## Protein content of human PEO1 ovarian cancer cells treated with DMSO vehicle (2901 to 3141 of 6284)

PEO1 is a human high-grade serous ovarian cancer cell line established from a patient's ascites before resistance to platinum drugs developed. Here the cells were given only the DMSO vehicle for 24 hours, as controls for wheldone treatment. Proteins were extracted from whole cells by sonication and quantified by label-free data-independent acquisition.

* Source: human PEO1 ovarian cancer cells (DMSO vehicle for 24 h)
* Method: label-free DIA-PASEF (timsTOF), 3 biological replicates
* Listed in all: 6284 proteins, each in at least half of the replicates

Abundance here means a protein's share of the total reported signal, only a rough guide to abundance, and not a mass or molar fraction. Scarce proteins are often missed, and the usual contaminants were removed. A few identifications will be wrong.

| Rank | Gene | Protein | Amount (ppm) |
| --- | --- | --- | --- |
| 2901 | ITPR3 | Inositol 1,4,5-trisphosphate-gated calcium channel ITPR3 | 49 |
| 2902 | SHC1 | SHC-transforming protein 1 | 49 |
| 2903 | RWDD1 | RWD domain-containing protein 1 | 49 |
| 2904 | COX19 | Cytochrome c oxidase assembly protein COX19 | 49 |
| 2905 | SRBD1 | S1 RNA-binding domain-containing protein 1 | 49 |
| 2906 | ARFGEF3 | Brefeldin A-inhibited guanine nucleotide-exchange protein 3 | 49 |
| 2907 | GOLGA4 | Golgin subfamily A member 4 | 49 |
| 2908 | BAG2 | BAG family molecular chaperone regulator 2 | 49 |
| 2909 | WLS | Protein wntless homolog | 49 |
| 2910 | TRIM26 | Tripartite motif-containing protein 26 | 49 |
| 2911 | NFIX | Nuclear factor 1 X-type | 49 |
| 2912 | FMNL3 | Formin-like protein 3 | 49 |
| 2913 | COPS4 | COP9 signalosome complex subunit 4 | 49 |
| 2914 | FXN | Frataxin, mitochondrial | 48 |
| 2915 | RFC1 | Replication factor C subunit 1 | 48 |
| 2916 | LACTB | Serine beta-lactamase-like protein LACTB, mitochondrial | 48 |
| 2917 | ATP9A | Probable phospholipid-transporting ATPase IIA | 48 |
| 2918 | STK3 | Serine/threonine-protein kinase 3 | 48 |
| 2919 | GTF2E2 | Transcription initiation factor IIE subunit beta | 48 |
| 2920 | UBE4A | Ubiquitin conjugation factor E4 A | 48 |
| 2921 | ARID1B | AT-rich interactive domain-containing protein 1B | 48 |
| 2922 | ATXN10 | Ataxin-10 | 48 |
| 2923 | INTS11 | Integrator complex subunit 11 | 48 |
| 2924 | PPM1G | Protein phosphatase 1G | 48 |
| 2925 | CHCHD5 | Coiled-coil-helix-coiled-coil-helix domain-containing protein 5 | 48 |
| 2926 | UBXN1 | UBX domain-containing protein 1 | 48 |
| 2927 | PIGM | GPI alpha-1,4-mannosyltransferase I, catalytic subunit | 48 |
| 2928 | ABHD16A | Phosphatidylserine lipase ABHD16A | 48 |
| 2929 | ANAPC7 | Anaphase-promoting complex subunit 7 | 48 |
| 2930 | MAN1A2 | Mannosyl-oligosaccharide 1,2-alpha-mannosidase IB | 48 |
| 2931 | MEAK7 | MTOR-associated protein MEAK7 | 48 |
| 2932 | ISCA2 | Iron-sulfur cluster assembly 2 homolog, mitochondrial | 48 |
| 2933 | TRIP6 | Thyroid receptor-interacting protein 6 | 48 |
| 2934 | ERI1 | 3'-5' exoribonuclease 1 | 48 |
| 2935 | MAFK | Transcription factor MafK | 48 |
| 2936 | TRIM65 | E3 ubiquitin-protein ligase TRIM65 | 48 |
| 2937 | CHMP6 | Charged multivesicular body protein 6 | 48 |
| 2938 | OLA1 | Obg-like ATPase 1 | 48 |
| 2939 | OXSM | 3-oxoacyl-[acyl-carrier-protein] synthase, mitochondrial | 48 |
| 2940 | PAF1 | RNA polymerase II-associated factor 1 homolog | 48 |
| 2941 | VASP | Vasodilator-stimulated phosphoprotein | 48 |
| 2942 | LEO1 | RNA polymerase-associated protein LEO1 | 48 |
| 2943 | RNF113A | E3 ubiquitin-protein ligase RNF113A | 48 |
| 2944 | ZFYVE16 | Zinc finger FYVE domain-containing protein 16 | 48 |
| 2945 | MCTS1 | Malignant T-cell-amplified sequence 1 | 48 |
| 2946 | EML3 | Echinoderm microtubule-associated protein-like 3 | 48 |
| 2947 | ZBTB40 | Zinc finger and BTB domain-containing protein 40 | 48 |
| 2948 | DLG2 | Disks large homolog 2 | 48 |
| 2949 | DNAJC8 | DnaJ homolog subfamily C member 8 | 48 |
| 2950 | H6PD | GDH/6PGL endoplasmic bifunctional protein | 48 |
| 2951 | DYNLL2 | Dynein light chain 2, cytoplasmic | 48 |
| 2952 | ORC3 | Origin recognition complex subunit 3 | 48 |
| 2953 | EIF3L | Eukaryotic translation initiation factor 3 subunit L | 48 |
| 2954 | RBM27 | RNA-binding protein 27 | 48 |
| 2955 | DHX8 | ATP-dependent RNA helicase DHX8 | 47 |
| 2956 | SLC29A1 | Equilibrative nucleoside transporter 1 | 47 |
| 2957 | MTERF4 | Transcription termination factor 4, mitochondrial | 47 |
| 2958 | LPP | Lipoma-preferred partner | 47 |
| 2959 | SALL4 | Sal-like protein 4 | 47 |
| 2960 | SPDL1 | Protein Spindly | 47 |
| 2961 | HEBP1 | Heme-binding protein 1 | 47 |
| 2962 | RAC2 | Ras-related C3 botulinum toxin substrate 2 | 47 |
| 2963 | SLC4A2 | Anion exchange protein 2 | 47 |
| 2964 | EPHB2 | Ephrin type-B receptor 2 | 47 |
| 2965 | LRRFIP2 | Leucine-rich repeat flightless-interacting protein 2 | 47 |
| 2966 | PARP2 | Poly [ADP-ribose] polymerase 2 | 47 |
| 2967 | DAG1 | Dystroglycan 1 | 47 |
| 2968 | RPL37 | Large ribosomal subunit protein eL37 | 47 |
| 2969 | MICAL2 | [F-actin]-monooxygenase MICAL2 | 47 |
| 2970 | JPT2 | Jupiter microtubule associated homolog 2 | 47 |
| 2971 | SLC27A2 | Long-chain fatty acid transport protein 2 | 47 |
| 2972 | SLC25A32 | Solute carrier family 25 member 32 | 47 |
| 2973 | TNRC6A | Trinucleotide repeat-containing gene 6A protein | 47 |
| 2974 | NDRG3 | Protein NDRG3 | 47 |
| 2975 | RBBP5 | Retinoblastoma-binding protein 5 | 47 |
| 2976 | ZNF787 | Zinc finger protein 787 | 47 |
| 2977 | GGH | Gamma-glutamyl hydrolase | 47 |
| 2978 | PHF10 | PHD finger protein 10 | 47 |
| 2979 | ST3GAL1 | CMP-N-acetylneuraminate-beta-galactosamide-alpha-2,3-sialyltransferase 1 | 47 |
| 2980 | PSMB4 | Proteasome subunit beta type-4 | 47 |
| 2981 | PACSIN2 | Protein kinase C and casein kinase substrate in neurons protein 2 | 47 |
| 2982 | UGCG | Ceramide glucosyltransferase | 47 |
| 2983 | MAPK1 | Mitogen-activated protein kinase 1 | 47 |
| 2984 | PISD | Phosphatidylserine decarboxylase proenzyme, mitochondrial | 47 |
| 2985 | COQ9 | Ubiquinone biosynthesis protein COQ9, mitochondrial | 47 |
| 2986 | ANKRD13A | Ankyrin repeat domain-containing protein 13A | 47 |
| 2987 | MICU1 | Calcium uptake protein 1, mitochondrial | 47 |
| 2988 | RHOD | Rho-related GTP-binding protein RhoD | 47 |
| 2989 | USF2 | Upstream stimulatory factor 2 | 47 |
| 2990 | C19orf53 | Leydig cell tumor 10 kDa protein homolog | 47 |
| 2991 | MARS1 | Methionine--tRNA ligase, cytoplasmic | 47 |
| 2992 | IKBIP | Inhibitor of nuclear factor kappa-B kinase-interacting protein | 47 |
| 2993 | TMEM259 | Membralin | 47 |
| 2994 | SNX6 | Sorting nexin-6 | 47 |
| 2995 | SPATS2 | Spermatogenesis-associated serine-rich protein 2 | 47 |
| 2996 | ITCH | E3 ubiquitin-protein ligase Itchy homolog | 47 |
| 2997 | SNRPC | U1 small nuclear ribonucleoprotein C | 47 |
| 2998 | NDUFB7 | NADH dehydrogenase [ubiquinone] 1 beta subcomplex subunit 7 | 47 |
| 2999 | THOC5 | THO complex subunit 5 | 47 |
| 3000 | ATG9A | Autophagy-related protein 9A | 47 |
| 3001 | KIF20A | Kinesin-like protein KIF20A | 47 |
| 3002 | FIP1L1 | Pre-mRNA 3'-end-processing factor FIP1 | 47 |
| 3003 | CAVIN2 | Caveolae-associated protein 2 | 47 |
| 3004 | DYSF | Dysferlin | 47 |
| 3005 | LAMTOR3 | Ragulator complex protein LAMTOR3 | 47 |
| 3006 | BRAT1 | Integrator complex assembly factor BRAT1 | 47 |
| 3007 | ACOT8 | Acyl-coenzyme A thioesterase 8 | 46 |
| 3008 | ASMTL | Probable bifunctional dTTP/UTP pyrophosphatase/methyltransferase protein | 46 |
| 3009 | RBMX2 | RNA-binding motif protein, X-linked 2 | 46 |
| 3010 | EMC10 | ER membrane protein complex subunit 10 | 46 |
| 3011 | SMC5 | Structural maintenance of chromosomes protein 5 | 46 |
| 3012 | NFXL1 | NF-X1-type zinc finger protein NFXL1 | 46 |
| 3013 | THOC7 | THO complex subunit 7 | 46 |
| 3014 | GUK1 | Guanylate kinase | 46 |
| 3015 | PLAU | Urokinase-type plasminogen activator | 46 |
| 3016 | AFG2B | ATPase family gene 2 protein homolog B | 46 |
| 3017 | MRM1 | rRNA methyltransferase 1, mitochondrial | 46 |
| 3018 | RAB8B | Ras-related protein Rab-8B | 46 |
| 3019 | CADM4 | Cell adhesion molecule 4 | 46 |
| 3020 | SERPINF1 | Pigment epithelium-derived factor | 46 |
| 3021 | PML | Protein PML | 46 |
| 3022 | GCA | Grancalcin | 46 |
| 3023 | XPOT | Exportin-T | 46 |
| 3024 | PBDC1 | Protein PBDC1 | 46 |
| 3025 | PEA15 | Astrocytic phosphoprotein PEA-15 | 46 |
| 3026 | ACOT13 | Acyl-coenzyme A thioesterase 13 | 46 |
| 3027 | ELOB | Elongin-B | 46 |
| 3028 | FAR1 | Fatty acyl-CoA reductase 1 | 46 |
| 3029 | NUDCD1 | NudC domain-containing protein 1 | 46 |
| 3030 | WTAP | Pre-mRNA-splicing regulator WTAP | 46 |
| 3031 | SNX4 | Sorting nexin-4 | 46 |
| 3032 | ZNF22 | Zinc finger protein 22 | 46 |
| 3033 | BRK1 | Protein BRICK1 | 46 |
| 3034 | CIRBP | Cold-inducible RNA-binding protein | 46 |
| 3035 | TMEM223 | Transmembrane protein 223 | 46 |
| 3036 | NIBAN1 | Protein Niban 1 | 46 |
| 3037 | PTPMT1 | Phosphatidylglycerophosphatase and protein-tyrosine phosphatase 1 | 46 |
| 3038 | RBM47 | RNA-binding protein 47 | 46 |
| 3039 | GDE1 | Glycerophosphodiester phosphodiesterase 1 | 46 |
| 3040 | SMARCD1 | SWI/SNF-related matrix-associated actin-dependent regulator of chromatin subfamily D member 1 | 46 |
| 3041 | CHD2 | Chromodomain-helicase-DNA-binding protein 2 | 46 |
| 3042 | MED23 | Mediator of RNA polymerase II transcription subunit 23 | 46 |
| 3043 | SAMHD1 | Deoxynucleoside triphosphate triphosphohydrolase SAMHD1 | 46 |
| 3044 | MPDU1 | Mannose-P-dolichol utilization defect 1 protein | 46 |
| 3045 | LIPA | Lysosomal acid lipase/cholesteryl ester hydrolase | 46 |
| 3046 | JAK1 | Tyrosine-protein kinase JAK1 | 46 |
| 3047 | ARPC5L | Actin-related protein 2/3 complex subunit 5-like protein | 46 |
| 3048 | TXLNG | Gamma-taxilin | 46 |
| 3049 | MGAT1 | Alpha-1,3-mannosyl-glycoprotein 2-beta-N-acetylglucosaminyltransferase | 46 |
| 3050 | CACTIN | Splicing factor Cactin | 46 |
| 3051 | EIF2B3 | Translation initiation factor eIF2B subunit gamma | 46 |
| 3052 | STAM | Signal transducing adapter molecule 1 | 46 |
| 3053 | TUSC3 | Dolichyl-diphosphooligosaccharide--protein glycosyltransferase subunit TUSC3 | 46 |
| 3054 | GGCT | Gamma-glutamylcyclotransferase | 46 |
| 3055 | POLR2J | DNA-directed RNA polymerase II subunit RPB11-a | 46 |
| 3056 | NR2C1 | Nuclear receptor subfamily 2 group C member 1 | 46 |
| 3057 | CAB39 | Calcium-binding protein 39 | 46 |
| 3058 | OCC1 | Overexpressed in colon carcinoma 1 protein | 46 |
| 3059 | EYA3 | Protein phosphatase EYA3 | 46 |
| 3060 | TADA2B | Transcriptional adapter 2-beta | 46 |
| 3061 | ASH1L | Histone-lysine N-methyltransferase ASH1L | 45 |
| 3062 | CEP250 | Centrosome-associated protein CEP250 | 45 |
| 3063 | PGS1 | CDP-diacylglycerol--glycerol-3-phosphate 3-phosphatidyltransferase, mitochondrial | 45 |
| 3064 | ERAL1 | GTPase Era, mitochondrial | 45 |
| 3065 | PPP5C | Serine/threonine-protein phosphatase 5 | 45 |
| 3066 | ARL3 | ADP-ribosylation factor-like protein 3 | 45 |
| 3067 | PSPH | Phosphoserine phosphatase | 45 |
| 3068 | FYCO1 | FYVE and coiled-coil domain-containing protein 1 | 45 |
| 3069 | NMT1 | Glycylpeptide N-tetradecanoyltransferase 1 | 45 |
| 3070 | SEC31A | Protein transport protein Sec31A | 45 |
| 3071 | PIK3R2 | Phosphatidylinositol 3-kinase regulatory subunit beta | 45 |
| 3072 | RAB38 | Ras-related protein Rab-38 | 45 |
| 3073 | ALDH16A1 | Aldehyde dehydrogenase family 16 member A1 | 45 |
| 3074 | FDPS | Farnesyl pyrophosphate synthase | 45 |
| 3075 | INTS10 | Integrator complex subunit 10 | 45 |
| 3076 | KIF20B | Kinesin-like protein KIF20B | 45 |
| 3077 | NOL8 | Nucleolar protein 8 | 45 |
| 3078 | MPG | DNA-3-methyladenine glycosylase | 45 |
| 3079 | MSH6 | DNA mismatch repair protein Msh6 | 45 |
| 3080 | MPC2 | Mitochondrial pyruvate carrier 2 | 45 |
| 3081 | HDHD3 | Haloacid dehalogenase-like hydrolase domain-containing protein 3 | 45 |
| 3082 | PDK2 | [Pyruvate dehydrogenase (acetyl-transferring)] kinase isozyme 2, mitochondrial | 45 |
| 3083 | ANKS1B | Ankyrin repeat and sterile alpha motif domain-containing protein 1B | 45 |
| 3084 | ACTR6 | Actin-related protein 6 | 45 |
| 3085 | RBBP6 | E3 ubiquitin-protein ligase RBBP6 | 45 |
| 3086 | SWAP70 | Switch-associated protein 70 | 45 |
| 3087 | ACSS1 | Acetyl-coenzyme A synthetase 2-like, mitochondrial | 45 |
| 3088 | STBD1 | Starch-binding domain-containing protein 1 | 45 |
| 3089 | PAWR | PRKC apoptosis WT1 regulator protein | 45 |
| 3090 | MRPS26 | Small ribosomal subunit protein mS26 | 45 |
| 3091 | UBQLN1 | Ubiquilin-1 | 45 |
| 3092 | EIF4B | Eukaryotic translation initiation factor 4B | 45 |
| 3093 | RNF5 | E3 ubiquitin-protein ligase RNF5 | 45 |
| 3094 | MLLT1 | Protein ENL | 45 |
| 3095 | CZIB | CXXC motif containing zinc binding protein | 45 |
| 3096 | GXYLT1 | Glucoside xylosyltransferase 1 | 45 |
| 3097 | NDUFS4 | NADH dehydrogenase [ubiquinone] iron-sulfur protein 4, mitochondrial | 45 |
| 3098 | ZNF250 | Zinc finger protein 250 | 45 |
| 3099 | PREPL | Prolyl endopeptidase-like | 45 |
| 3100 | SEC61B | Protein transport protein Sec61 subunit beta | 45 |
| 3101 | NAA16 | N-alpha-acetyltransferase 16, NatA auxiliary subunit | 45 |
| 3102 | AP1G1 | AP-1 complex subunit gamma-1 | 45 |
| 3103 | AKAP13 | A-kinase anchor protein 13 | 45 |
| 3104 | ARL6IP4 | ADP-ribosylation factor-like protein 6-interacting protein 4 | 45 |
| 3105 | SPC24 | Kinetochore protein Spc24 | 45 |
| 3106 | SENP1 | Sentrin-specific protease 1 | 45 |
| 3107 | SUOX | Sulfite oxidase, mitochondrial | 45 |
| 3108 | NFIA | Nuclear factor 1 A-type | 45 |
| 3109 | PKN1 | Serine/threonine-protein kinase N1 | 45 |
| 3110 | POLR2I | DNA-directed RNA polymerase II subunit RPB9 | 44 |
| 3111 | BAG6 | Large proline-rich protein BAG6 | 44 |
| 3112 | CUL1 | Cullin-1 | 44 |
| 3113 | ACTR1A | Alpha-centractin | 44 |
| 3114 | EWSR1 | RNA-binding protein EWS | 44 |
| 3115 | OMA1 | Metalloendopeptidase OMA1, mitochondrial | 44 |
| 3116 | NME6 | Nucleoside diphosphate kinase 6 | 44 |
| 3117 | PRPS1 | Ribose-phosphate pyrophosphokinase 1 | 44 |
| 3118 | SCAF1 | Splicing factor, arginine/serine-rich 19 | 44 |
| 3119 | HIP1 | Huntingtin-interacting protein 1 | 44 |
| 3120 | MED4 | Mediator of RNA polymerase II transcription subunit 4 | 44 |
| 3121 | PSMD14 | 26S proteasome non-ATPase regulatory subunit 14 | 44 |
| 3122 | P3H2 | Prolyl 3-hydroxylase 2 | 44 |
| 3123 | REXO4 | RNA exonuclease 4 | 44 |
| 3124 | HPF1 | Histone PARylation factor 1 | 44 |
| 3125 | ATP6V0A2 | V-type proton ATPase 116 kDa subunit a 2 | 44 |
| 3126 | BNIP3L | BCL2/adenovirus E1B 19 kDa protein-interacting protein 3-like | 44 |
| 3127 | ING4 | Inhibitor of growth protein 4 | 44 |
| 3128 | CDC20 | Cell division cycle protein 20 homolog | 44 |
| 3129 | PIGG | GPI ethanolamine phosphate transferase 2, catalytic subunit | 44 |
| 3130 | ICAM1 | Intercellular adhesion molecule 1 | 44 |
| 3131 | CCDC9B | Coiled-coil domain-containing protein 9B | 44 |
| 3132 | GSK3A | Glycogen synthase kinase-3 alpha | 44 |
| 3133 | CALCOCO2 | Calcium-binding and coiled-coil domain-containing protein 2 | 44 |
| 3134 | VMP1 | Vacuole membrane protein 1 | 44 |
| 3135 | UBL5 | Ubiquitin-like protein 5 | 44 |
| 3136 | CLN6 | Ceroid-lipofuscinosis neuronal protein 6 | 44 |
| 3137 | EIF3H | Eukaryotic translation initiation factor 3 subunit H | 44 |
| 3138 | ENTPD6 | Ectonucleoside triphosphate diphosphohydrolase 6 | 44 |
| 3139 | PARD3 | Partitioning defective 3 homolog | 44 |
| 3140 | NUP35 | Nucleoporin NUP35 | 44 |
| 3141 | SERINC1 | Serine incorporator 1 | 44 |